## Felis catus RPL36 60S ribosomal protein L36

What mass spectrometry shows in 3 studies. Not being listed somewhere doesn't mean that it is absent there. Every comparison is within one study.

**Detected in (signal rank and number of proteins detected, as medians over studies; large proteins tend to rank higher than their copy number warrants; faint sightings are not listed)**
blood serum  no. 770 of 1600 (1 study)
skeletal muscle  no. 950 of 2100 (1 study)
connective tissue  no. 1000 of 1800 (1 study)
oocytes  no. 1400 of 3200 (1 study)